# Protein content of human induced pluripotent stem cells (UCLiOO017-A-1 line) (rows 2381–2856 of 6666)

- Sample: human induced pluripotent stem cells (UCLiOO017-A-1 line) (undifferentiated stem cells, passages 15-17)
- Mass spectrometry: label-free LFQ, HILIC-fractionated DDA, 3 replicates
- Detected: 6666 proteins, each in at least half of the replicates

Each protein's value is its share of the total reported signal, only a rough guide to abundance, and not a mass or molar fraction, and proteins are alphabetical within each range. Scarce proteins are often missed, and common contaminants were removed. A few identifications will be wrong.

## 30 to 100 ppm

| gene name | description |
| --- | --- |
| AAAS | Aladin |
| AAK1 | AP2-associated protein kinase 1 |
| ABCC1 | Multidrug resistance-associated protein 1 |
| ABHD10 | Palmitoyl-protein thioesterase ABHD10, mitochondrial |
| ABHD16A | Phosphatidylserine lipase ABHD16A |
| ACAT1 | Acetyl-CoA acetyltransferase, mitochondrial |
| ACBD3 | Golgi resident protein GCP60 |
| ACBD6 | Acyl-CoA-binding domain-containing protein 6 |
| ACOT9 | Acyl-coenzyme A thioesterase 9, mitochondrial |
| ACTR1B | Beta-centractin |
| ADPRS | ADP-ribosylhydrolase ARH3 |
| AGO1 | Protein argonaute-1 |
| AIP | AH receptor-interacting protein |
| ALDH16A1 | Aldehyde dehydrogenase family 16 member A1 |
| ALDH6A1 | Methylmalonate-semialdehyde/malonate-semialdehyde dehydrogenase [acylating], mitochondrial |
| AMPD2 | AMP deaminase 2 |
| ANAPC4 | Anaphase-promoting complex subunit 4 |
| ANAPC7 | Anaphase-promoting complex subunit 7 |
| ANKZF1 | tRNA endonuclease ANKZF1 |
| ANP32B | Acidic leucine-rich nuclear phosphoprotein 32 family member B |
| ANXA4 | Annexin A4 |
| AP1G1 | AP-1 complex subunit gamma-1 |
| AP1M1 | AP-1 complex subunit mu-1 |
| AP2A2 | AP-2 complex subunit alpha-2 |
| APOO | MICOS complex subunit MIC26 |
| ARF1/ARF3 | ADP-ribosylation factor 1 |
| ARF5 | ADP-ribosylation factor 5 |
| ARFGAP2 | ADP-ribosylation factor GTPase-activating protein 2 |
| ARFIP2 | Arfaptin-2 |
| ARHGEF40 | Rho guanine nucleotide exchange factor 40 |
| ARL2 | ADP-ribosylation factor-like protein 2 |
| ARL8A | ADP-ribosylation factor-like protein 8A |
| ARPC5 | Actin-related protein 2/3 complex subunit 5 |
| ASPH | Aspartyl/asparaginyl beta-hydroxylase |
| ASPM | Abnormal spindle-like microcephaly-associated protein |
| ATG4B | Cysteine protease ATG4B |
| ATL3 | Atlastin-3 |
| ATM | Serine-protein kinase ATM |
| ATOX1 | Copper transport protein ATOX1 |
| ATP5ME | ATP synthase F(0) complex subunit e, mitochondrial |
| ATP5MG | ATP synthase F(0) complex subunit g, mitochondrial |
| ATP6AP2 | Renin receptor |
| ATP6V0D1 | V-type proton ATPase subunit d 1 |
| ATP6V1F | V-type proton ATPase subunit F |
| AVL9 | Late secretory pathway protein AVL9 homolog |
| B4DLN1 | Mitochondrial dicarboxylate carrier |
| BACC1 | BPTF-associated chromatin complex component 1 |
| BAIAP2L1 | BAR/IMD domain-containing adapter protein 2-like 1 |
| BCL9 | B-cell CLL/lymphoma 9 protein |
| BEND3 | BEN domain-containing protein 3 |
| BLVRA | Biliverdin reductase A |
| BRCA2 | Breast cancer type 2 susceptibility protein |
| BRCC3 | Lys-63-specific deubiquitinase BRCC36 |
| BRD7 | Bromodomain-containing protein 7 |
| BRD8 | Bromodomain-containing protein 8 |
| BSDC1 | BSD domain-containing protein 1 |
| BTAF1 | TATA-binding protein-associated factor 172 |
| BUD13 | BUD13 homolog |
| BUD23 | 18S rRNA (guanine-N(7))-methyltransferase |
| C1orf198 | Uncharacterized protein C1orf198 |
| C9orf78 | Splicing factor C9orf78 |
| CAMK2G | Calcium/calmodulin-dependent protein kinase type II subunit gamma |
| CAMKV | CaM kinase-like vesicle-associated protein |
| CAMSAP1 | Calmodulin-regulated spectrin-associated protein 1 |
| CAMSAP3 | Calmodulin-regulated spectrin-associated protein 3 |
| CAST | Calpastatin |
| CCDC134 | Coiled-coil domain-containing protein 134 |
| CCDC25 | Coiled-coil domain-containing protein 25 |
| CCNB2 | G2/mitotic-specific cyclin-B2 |
| CDC23 | Cell division cycle protein 23 homolog |
| CDCA7L | Cell division cycle-associated 7-like protein |
| CDH2 | Cadherin-2 |
| CDKN2AIP | CDKN2A-interacting protein |
| CHAC1 | Glutathione-specific gamma-glutamylcyclotransferase 1 |
| CHP1 | Calcineurin B homologous protein 1 |
| CIAO1 | Probable cytosolic iron-sulfur protein assembly protein CIAO1 |
| CIP2A | Protein CIP2A |
| CLIP1 | CAP-Gly domain-containing linker protein 1 |
| CLIP2 | CAP-Gly domain-containing linker protein 2 |
| CLPTM1L | Lipid scramblase CLPTM1L |
| CMSS1 | Protein CMSS1 |
| CMTR1 | Cap-specific mRNA (nucleoside-2'-O-)-methyltransferase 1 |
| COL14A1 | Collagen alpha-1(XIV) chain |
| COLGALT1 | Procollagen galactosyltransferase 1 |
| COPS7B | COP9 signalosome complex subunit 7b |
| COQ8A | Atypical kinase COQ8A, mitochondrial |
| COX17 | Cytochrome c oxidase copper chaperone |
| COX6C | Cytochrome c oxidase subunit 6C |
| COX7A2 | Cytochrome c oxidase subunit 7A2, mitochondrial |
| CPT1C | Palmitoyl thioesterase CPT1C |
| CRLF3 | Cytokine receptor-like factor 3 |
| CRYBG1 | Beta/gamma crystallin domain-containing protein 1 |
| CSK | Tyrosine-protein kinase CSK |
| CSRP1 | Cysteine and glycine-rich protein 1 |
| CTSV | Cathepsin L2 |
| CUL5 | Cullin-5 |
| CUTA | Protein CutA |
| CYBA | Cytochrome b-245 light chain |
| CYFIP1 | Cytoplasmic FMR1-interacting protein 1 |
| CYRIB | CYFIP-related Rac1 interactor B |
| DCAF1 | DDB1- and CUL4-associated factor 1 |
| DCP1B | mRNA-decapping enzyme 1B |
| DCPS | m7GpppX diphosphatase |
| DDAH1 | N(G),N(G)-dimethylarginine dimethylaminohydrolase 1 |
| DDX41 | Probable ATP-dependent RNA helicase DDX41 |
| DDX52 | Probable ATP-dependent RNA helicase DDX52 |
| DECR1 | 2,4-dienoyl-CoA reductase [(3E)-enoyl-CoA-producing], mitochondrial |
| DHCR7 | 7-dehydrocholesterol reductase |
| DHTKD1 | 2-oxoadipate dehydrogenase complex component E1 |
| DIMT1 | Dimethyladenosine transferase |
| DNAAF2 | Protein kintoun |
| DNAJA3 | DnaJ homolog subfamily A member 3, mitochondrial |
| DSCC1 | Sister chromatid cohesion protein DCC1 |
| DSTN | Destrin |
| EBP | 3-beta-hydroxysteroid-Delta(8),Delta(7)-isomerase |
| ECI1 | Enoyl-CoA delta isomerase 1, mitochondrial |
| EDC3 | Enhancer of mRNA-decapping protein 3 |
| EDIL3 | EGF-like repeat and discoidin I-like domain-containing protein 3 |
| EIF2B3 | Translation initiation factor eIF2B subunit gamma |
| EIF2B4 | Translation initiation factor eIF2B subunit delta |
| EMC2 | ER membrane protein complex subunit 2 |
| EMC8 | ER membrane protein complex subunit 8 |
| EPB41L3 | Band 4.1-like protein 3 |
| EPS15 | Epidermal growth factor receptor substrate 15 |
| ERAL1 | GTPase Era, mitochondrial |
| ERO1A | ERO1-like protein alpha |
| EXOC2 | Exocyst complex component 2 |
| EXOC5 | Exocyst complex component 5 |
| EXOSC7 | Exosome complex component RRP42 |
| EXOSC9 | Exosome complex component RRP45 |
| FABP3 | Fatty acid-binding protein, heart |
| FAF1 | FAS-associated factor 1 |
| FAF2 | FAS-associated factor 2 |
| FAM120A | Constitutive coactivator of PPAR-gamma-like protein 1 |
| FAM162A | Protein FAM162A |
| FASTKD5 | FAST kinase domain-containing protein 5, mitochondrial |
| FAT1 | Protocadherin Fat 1 |
| FBLIM1 | Filamin-binding LIM protein 1 |
| FBXO21 | F-box only protein 21 |
| FKBP11 | Peptidyl-prolyl cis-trans isomerase FKBP11 |
| FREM2 | FRAS1-related extracellular matrix protein 2 |
| FSTL1 | Follistatin-related protein 1 |
| FXR2 | RNA-binding protein FXR2 |
| GAK | Cyclin-G-associated kinase |
| GAL | Galanin peptides |
| GALNT1 | Polypeptide N-acetylgalactosaminyltransferase 1 |
| GAR1 | H/ACA ribonucleoprotein complex subunit 1 |
| GATD3 | Glutamine amidotransferase-like class 1 domain-containing protein 3, mitochondrial |
| GGA2 | ADP-ribosylation factor-binding protein GGA2 |
| GINS1 | DNA replication complex GINS protein PSF1 |
| GINS3 | DNA replication complex GINS protein PSF3 |
| GLA | Alpha-galactosidase A |
| GMPPA | Mannose-1-phosphate guanylyltransferase regulatory subunit alpha |
| GNAO1 | Guanine nucleotide-binding protein G(o) subunit alpha |
| GOLGA3 | Golgin subfamily A member 3 |
| GRHL2 | Grainyhead-like protein 2 homolog |
| GSE1 | Genetic suppressor element 1 |
| GSK3A | Glycogen synthase kinase-3 alpha |
| GSTM2 | Glutathione S-transferase Mu 2 |
| GTF2E2 | Transcription initiation factor IIE subunit beta |
| GTF3C3 | General transcription factor 3C polypeptide 3 |
| GTPBP10 | GTP-binding protein 10 |
| GUK1 | Guanylate kinase |
| GYS1 | Glycogen [starch] synthase, muscle |
| HCCS | Holocytochrome c-type synthase |
| HDHD2 | Haloacid dehalogenase-like hydrolase domain-containing protein 2 |
| HERC2 | E3 ubiquitin-protein ligase HERC2 |
| HERC4 | Probable E3 ubiquitin-protein ligase HERC4 |
| HEXIM1 | Protein HEXIM1 |
| HGH1 | Protein HGH1 homolog |
| HMBS | Porphobilinogen deaminase |
| HP1BP3 | Heterochromatin protein 1-binding protein 3 |
| HSD17B7 | 3-keto-steroid reductase/17-beta-hydroxysteroid dehydrogenase 7 |
| IDH3A | Isocitrate dehydrogenase [NAD] subunit alpha, mitochondrial |
| IFT25 | Intraflagellar transport protein 25 homolog |
| IGSF8 | Immunoglobulin superfamily member 8 |
| IKBIP | Inhibitor of nuclear factor kappa-B kinase-interacting protein |
| ILK | Scaffold protein ILK |
| IMPDH1 | Inosine-5'-monophosphate dehydrogenase 1 |
| INF2 | Inverted formin-2 |
| INPP5B | Type II inositol 1,4,5-trisphosphate 5-phosphatase |
| INTS1 | Integrator complex subunit 1 |
| INTS14 | Integrator complex subunit 14 |
| INTS6 | Integrator complex subunit 6 |
| IPO11 | Importin-11 |
| IPO8 | Importin-8 |
| IRF2BP1 | Interferon regulatory factor 2-binding protein 1 |
| IRF2BP2 | Interferon regulatory factor 2-binding protein 2 |
| IRF2BPL | Probable E3 ubiquitin-protein ligase IRF2BPL |
| ISG15 | Ubiquitin-like protein ISG15 |
| ITGA5 | Integrin alpha-5 |
| IWS1 | Protein IWS1 homolog |
| JMJD6 | Bifunctional arginine demethylase and lysyl-hydroxylase JMJD6 |
| KANK1 | KN motif and ankyrin repeat domain-containing protein 1 |
| KAT7 | Histone acetyltransferase KAT7 |
| KBTBD8 | Kelch repeat and BTB domain-containing protein 8 |
| KDM2B | Lysine-specific demethylase 2B |
| KIAA1217 | Sickle tail protein homolog |
| KIAA1671 | Uncharacterized protein KIAA1671 |
| KIF14 | Kinesin-like protein KIF14 |
| KIN | DNA/RNA-binding protein KIN17 |
| KLC2 | Kinesin light chain 2 |
| LAMP1 | Lysosome-associated membrane glycoprotein 1 |
| LAMTOR3 | Ragulator complex protein LAMTOR3 |
| LARS2 | Leucine--tRNA ligase, mitochondrial |
| LGALS3BP | Galectin-3-binding protein |
| LRCH4 | Leucine-rich repeat and calponin homology domain-containing protein 4 |
| MAGT1 | Dolichyl-diphosphooligosaccharide--protein glycosyltransferase subunit MAGT1 |
| MAML1 | Mastermind-like protein 1 |
| MAN2B1 | Lysosomal alpha-mannosidase |
| MAP2K7 | Dual specificity mitogen-activated protein kinase kinase 7 |
| MARK3 | MAP/microtubule affinity-regulating kinase 3 |
| MASTL | Serine/threonine-protein kinase greatwall |
| MAZ | Myc-associated zinc finger protein |
| METTL1 | tRNA (guanine-N(7)-)-methyltransferase |
| MEX3A | RNA-binding protein MEX3A |
| MEX3D | RNA-binding protein MEX3D |
| MIOS | GATOR2 complex protein MIOS |
| MKLN1 | Muskelin |
| MMP14 | Matrix metalloproteinase-14 |
| MPDZ | Multiple PDZ domain protein |
| MRPL14 | Large ribosomal subunit protein uL14m |
| MRPL15 | Large ribosomal subunit protein uL15m |
| MRPL19 | Large ribosomal subunit protein bL19m |
| MRPL23 | Large ribosomal subunit protein uL23m |
| MRPL39 | Large ribosomal subunit protein mL39 |
| MRPL58 | Large ribosomal subunit protein mL62 |
| MRPS22 | Small ribosomal subunit protein mS22 |
| MRPS23 | Small ribosomal subunit protein mS23 |
| MRPS5 | Small ribosomal subunit protein uS5m |
| MTCL1 | Microtubule cross-linking factor 1 |
| MTR | Methionine synthase |
| MTX1 | Metaxin-1 |
| MYL9 | Myosin regulatory light polypeptide 9 |
| N4BP2 | NEDD4-binding protein 2 |
| NAA35 | N-alpha-acetyltransferase 35, NatC auxiliary subunit |
| NACC1 | Nucleus accumbens-associated protein 1 |
| NBAS | NBAS subunit of NRZ tethering complex |
| NBN | Nibrin |
| NCDN | Neurochondrin |
| NCK1 | SH2/SH3 adapter protein NCK1 |
| NDC1 | Nucleoporin NDC1 |
| NDUFA6 | NADH dehydrogenase [ubiquinone] 1 alpha subcomplex subunit 6 |
| NDUFB9 | NADH dehydrogenase [ubiquinone] 1 beta subcomplex subunit 9 |
| NECAP2 | Adaptin ear-binding coat-associated protein 2 |
| NEDD1 | Protein NEDD1 |
| NEK9 | Serine/threonine-protein kinase Nek9 |
| NFAT5 | Nuclear factor of activated T-cells 5 |
| NIBAN1 | Protein Niban 1 |
| NKAP | NF-kappa-B-activating protein |
| NOP16 | Nucleolar protein 16 |
| NOP9 | Nucleolar protein 9 |
| NOVA2 | RNA-binding protein Nova-2 |
| NSA2 | Ribosome biogenesis protein NSA2 homolog |
| NSD1 | Histone-lysine N-methyltransferase, H3 lysine-36 specific |
| NSMCE4A | Non-structural maintenance of chromosomes element 4 homolog A |
| NSUN5 | 28S rRNA (cytosine-C(5))-methyltransferase |
| NUDT9 | ADP-ribose pyrophosphatase, mitochondrial |
| NUF2 | Kinetochore protein Nuf2 |
| NUMB | Protein numb homolog |
| NUP85 | Nuclear pore complex protein Nup85 |
| NXN | Nucleoredoxin |
| OCRL | Inositol polyphosphate 5-phosphatase OCRL |
| ORC3 | Origin recognition complex subunit 3 |
| OSBPL9 | Oxysterol-binding protein-related protein 9 |
| OSTF1 | Osteoclast-stimulating factor 1 |
| P4HA1 | Prolyl 4-hydroxylase subunit alpha-1 |
| PACSIN3 | Protein kinase C and casein kinase substrate in neurons protein 3 |
| PALD1 | Paladin |
| PALLD | Palladin |
| PALS1 | Protein PALS1 |
| PARG | Poly(ADP-ribose) glycohydrolase |
| PBXIP1 | Pre-B-cell leukemia transcription factor-interacting protein 1 |
| PDCD4 | Programmed cell death protein 4 |
| PDCD6 | Programmed cell death protein 6 |
| PDE5A | cGMP-specific 3',5'-cyclic phosphodiesterase |
| PDHX | Pyruvate dehydrogenase protein X component, mitochondrial |
| PDIA5 | Protein disulfide-isomerase A5 |
| PDPK1/PDPK2P | 3-phosphoinositide-dependent protein kinase 1 |
| PEX19 | Peroxisomal biogenesis factor 19 |
| PFDN4 | Prefoldin subunit 4 |
| PHF23 | PHD finger protein 23 |
| PHKB | Phosphorylase b kinase regulatory subunit beta |
| PHPT1 | 14 kDa phosphohistidine phosphatase |
| PIK3C3 | Phosphatidylinositol 3-kinase catalytic subunit type 3 |
| PIR | Pirin |
| PITHD1 | PITH domain-containing protein 1 |
| PKP4 | Plakophilin-4 |
| PLEKHO2 | Pleckstrin homology domain-containing family O member 2 |
| PLOD3 | Multifunctional procollagen lysine hydroxylase and glycosyltransferase LH3 |
| PLPBP | Pyridoxal phosphate homeostasis protein |
| PML | Protein PML |
| PNO1 | RNA-binding protein PNO1 |
| POLD3 | DNA polymerase delta subunit 3 |
| POLR1B | DNA-directed RNA polymerase I subunit RPA2 |
| POLR1E | DNA-directed RNA polymerase I subunit RPA49 |
| POLR3E | DNA-directed RNA polymerase III subunit RPC5 |
| POP1 | Ribonucleases P/MRP protein subunit POP1 |
| PPAN | Suppressor of SWI4 1 homolog |
| PPFIA1 | Liprin-alpha-1 |
| PPFIBP1 | Liprin-beta-1 |
| PPIL3 | Peptidyl-prolyl cis-trans isomerase-like 3 |
| PPIP5K2 | Inositol hexakisphosphate and diphosphoinositol-pentakisphosphate kinase 2 |
| PPL | Periplakin |
| PPP1R10 | Serine/threonine-protein phosphatase 1 regulatory subunit 10 |
| PPP1R7 | Protein phosphatase 1 regulatory subunit 7 |
| PPP2R1B | Serine/threonine-protein phosphatase 2A 65 kDa regulatory subunit A beta isoform |
| PREB | Guanine nucleotide-exchange factor SEC12 |
| PREPL | Prolyl endopeptidase-like |
| PRKCI | Protein kinase C iota type |
| PRKRA | Interferon-inducible double-stranded RNA-dependent protein kinase activator A |
| PRMT3 | Protein arginine N-methyltransferase 3 |
| PROM1 | Prominin-1 |
| PRP4K | Serine/threonine-protein kinase PRP4 homolog |
| PSMB2 | Proteasome subunit beta type-2 |
| PSMD9 | 26S proteasome non-ATPase regulatory subunit 9 |
| PTBP3 | Polypyrimidine tract-binding protein 3 |
| PTPN2 | Tyrosine-protein phosphatase non-receptor type 2 |
| PTPRD | Receptor-type tyrosine-protein phosphatase delta |
| PTPRS | Receptor-type tyrosine-protein phosphatase S |
| QSOX1 | Sulfhydryl oxidase 1 |
| RAB10 | Ras-related protein Rab-10 |
| RAB11FIP1 | Rab11 family-interacting protein 1 |
| RAB14 | Ras-related protein Rab-14 |
| RAB34 | Ras-related protein Rab-34 |
| RAB3D | Ras-related protein Rab-3D |
| RAB8B | Ras-related protein Rab-8B |
| RAB9A | Ras-related protein Rab-9A |
| RABEP1 | Rab GTPase-binding effector protein 1 |
| RABGAP1 | Rab GTPase-activating protein 1 |
| RALGAPB | Ral GTPase-activating protein subunit beta |
| RASA1 | Ras GTPase-activating protein 1 |
| RBM33 | RNA-binding protein 33 |
| RBM42 | RNA-binding protein 42 |
| RCC1L | RCC1-like G exchanging factor-like protein |
| RCL1 | RNA 3'-terminal phosphate cyclase-like protein |
| RDH11 | Retinol dehydrogenase 11 |
| RELCH | RAB11-binding protein RELCH |
| REXO2 | Oligoribonuclease, mitochondrial |
| RHEB | GTP-binding protein Rheb |
| RNASEH1 | Ribonuclease H1 |
| RNASEH2B | Ribonuclease H2 subunit B |
| RNF146 | E3 ubiquitin-protein ligase RNF146 |
| ROBO1 | Roundabout homolog 1 |
| RPAP1 | RNA polymerase II-associated protein 1 |
| RPL37A | Large ribosomal subunit protein eL43 |
| RPS27L | Ribosomal protein eS27-like |
| RRP15 | RRP15-like protein |
| RUFY3 | Protein RUFY3 |
| S100A11 | Protein S100-A11 |
| SAP30BP | SAP30-binding protein |
| SASS6 | Spindle assembly abnormal protein 6 homolog |
| SBDS | Ribosome maturation protein SBDS |
| SCAF11 | Protein SCAF11 |
| SCAMP2 | Secretory carrier-associated membrane protein 2 |
| SCO1 | Protein SCO1 homolog, mitochondrial |
| SDF2 | Stromal cell-derived factor 2 |
| SDHB | Succinate dehydrogenase [ubiquinone] iron-sulfur subunit, mitochondrial |
| SEC61A1 | Protein transport protein Sec61 subunit alpha isoform 1 |
| SEH1L | Nucleoporin SEH1 |
| SELENBP1 | Methanethiol oxidase |
| SENP3 | Sentrin-specific protease 3 |
| SEPTIN8 | Septin-8 |
| SERPINB1 | Leukocyte elastase inhibitor |
| SERPINB6 | Serpin B6 |
| SETD2 | Histone-lysine N-methyltransferase SETD2 |
| SETD3 | Actin-histidine N-methyltransferase |
| SETDB1 | Histone-lysine N-methyltransferase SETDB1 |
| SF3B6 | Splicing factor 3B subunit 6 |
| SFRP2 | Secreted frizzled-related protein 2 |
| SH3BP1 | SH3 domain-binding protein 1 |
| SH3GLB2 | Endophilin-B2 |
| SINHCAF | SIN3-HDAC complex-associated factor |
| SKIC3 | Superkiller complex protein 3 |
| SLC12A2 | Solute carrier family 12 member 2 |
| SLC39A10 | Zinc transporter ZIP10 |
| SLC39A14 | Metal cation symporter ZIP14 |
| SLC4A1AP | Kanadaptin |
| SMARCAD1 | SWI/SNF-related matrix-associated actin-dependent regulator of chromatin subfamily A containing DEAD/H box 1 |
| SMC5 | Structural maintenance of chromosomes protein 5 |
| SMG8 | Nonsense-mediated mRNA decay factor SMG8 |
| SNRPD1 | Small nuclear ribonucleoprotein Sm D1 |
| SNX6 | Sorting nexin-6 |
| SPECC1L | Cytospin-A |
| SPG7 | Mitochondrial inner membrane m-AAA protease component paraplegin |
| SPINT1 | Kunitz-type protease inhibitor 1 |
| SPOUT1 | 28S rRNA (uridine-N(3))-methyltransferase |
| SRA1 | Steroid receptor RNA activator 1 |
| SRCAP | Helicase SRCAP |
| STK4 | Serine/threonine-protein kinase 4 |
| STOM | Stomatin |
| STRIP1 | Striatin-interacting protein 1 |
| STUB1 | E3 ubiquitin-protein ligase CHIP |
| STX18 | Syntaxin-18 |
| STX6 | Syntaxin-6 |
| SUCLG1 | Succinate--CoA ligase [ADP/GDP-forming] subunit alpha, mitochondrial |
| SUN1 | SUN domain-containing protein 1 |
| SUPV3L1 | ATP-dependent RNA helicase SUPV3L1, mitochondrial |
| SUZ12 | Polycomb protein SUZ12 |
| TAF4 | Transcription initiation factor TFIID subunit 4 |
| TAOK1 | Serine/threonine-protein kinase TAO1 |
| TARBP2 | RISC-loading complex subunit TARBP2 |
| TARS2 | Threonine--tRNA ligase, mitochondrial |
| TBL2 | Transducin beta-like protein 2 |
| TCF12 | Transcription factor 12 |
| TDRD3 | Tudor domain-containing protein 3 |
| TES | Testin |
| TFG | Protein TFG |
| THBS1 | Thrombospondin-1 |
| THUMPD3 | tRNA (guanine(6)-N(2))-methyltransferase THUMP3 |
| THYN1 | Thymocyte nuclear protein 1 |
| TIMM13 | Mitochondrial import inner membrane translocase subunit Tim13 |
| TIMM23/TIMM23B | Mitochondrial import inner membrane translocase subunit Tim23 |
| TIMMDC1 | Complex I assembly factor TIMMDC1, mitochondrial |
| TIPRL | TIP41-like protein |
| TLE3 | Transducin-like enhancer protein 3 |
| TM9SF3 | Transmembrane 9 superfamily member 3 |
| TMA16 | Translation machinery-associated protein 16 |
| TMCO1 | Calcium load-activated calcium channel |
| TMEM165 | Putative divalent cation/proton antiporter TMEM165 |
| TMEM209 | Transmembrane protein 209 |
| TMEM41B | Transmembrane protein 41B |
| TMTC3 | Protein O-mannosyl-transferase TMTC3 |
| TMX2 | Thioredoxin-related transmembrane protein 2 |
| TOR1AIP2 | Torsin-1A-interacting protein 2 |
| TRIP11 | Thyroid receptor-interacting protein 11 |
| TRIP4 | Activating signal cointegrator 1 |
| TRMT1 | tRNA (guanine(26)-N(2))-dimethyltransferase |
| TRMT5 | tRNA (guanine(37)-N(1))-methyltransferase |
| TSC2 | Tuberin |
| TTF2 | Transcription termination factor 2 |
| TUBGCP3 | Gamma-tubulin complex component 3 |
| TWF1 | Twinfilin-1 |
| UBE2D2 | Ubiquitin-conjugating enzyme E2 D2 |
| UBE2E2/UBE2E3 | Ubiquitin-conjugating enzyme E2 E2 |
| UBE2V2 | Ubiquitin-conjugating enzyme E2 variant 2 |
| UBL7 | Ubiquitin-like protein 7 |
| UBLCP1 | Ubiquitin-like domain-containing CTD phosphatase 1 |
| UBR7 | Putative E3 ubiquitin-protein ligase UBR7 |
| UFL1 | E3 UFM1-protein ligase 1 |
| UFM1 | Ubiquitin-fold modifier 1 |
| UFSP2 | Ufm1-specific protease 2 |
| UPF3B | Regulator of nonsense transcripts 3B |
| URB1 | Nucleolar pre-ribosomal-associated protein 1 |
| URI1 | Unconventional prefoldin RPB5 interactor 1 |
| USP25 | Ubiquitin carboxyl-terminal hydrolase 25 |
| UTP3 | Something about silencing protein 10 |
| UXS1 | UDP-glucuronic acid decarboxylase 1 |
| VAMP8 | Vesicle-associated membrane protein 8 |
| VCPIP1 | Deubiquitinating protein VCPIP1 |
| VIL1 | Villin-1 |
| VPS33B | Vacuolar protein sorting-associated protein 33B |
| VPS51 | Vacuolar protein sorting-associated protein 51 homolog |
| VWA5A | von Willebrand factor A domain-containing protein 5A |
| WAC | WW domain-containing adapter protein with coiled-coil |
| WDFY1 | WD repeat and FYVE domain-containing protein 1 |
| WDR26 | WD repeat-containing protein 26 |
| WDR48 | WD repeat-containing protein 48 |
| WDR59 | GATOR2 complex protein WDR59 |
| WDR70 | WD repeat-containing protein 70 |
| WIPF2 | WAS/WASL-interacting protein family member 2 |
| WNK3 | Serine/threonine-protein kinase WNK3 |
| XPNPEP3 | Xaa-Pro aminopeptidase 3 |
| YES1 | Tyrosine-protein kinase Yes |
| ZC3H13 | Zinc finger CCCH domain-containing protein 13 |
| ZC3H7A | Zinc finger CCCH domain-containing protein 7A |
| ZCCHC3 | Zinc finger CCHC domain-containing protein 3 |
| ZHX2 | Zinc fingers and homeoboxes protein 2 |
| ZNF185 | Zinc finger protein 185 |
| ZNF24 | Zinc finger protein 24 |
| ZNF507 | Zinc finger protein 507 |
| ZNF598 | E3 ubiquitin-protein ligase ZNF598 |
| ZNF622 | Cytoplasmic 60S subunit biogenesis factor ZNF622 |
| ZNF687 | Zinc finger protein 687 |
| ZSCAN10 | Zinc finger and SCAN domain-containing protein 10 |
| ZWILCH | Protein zwilch homolog |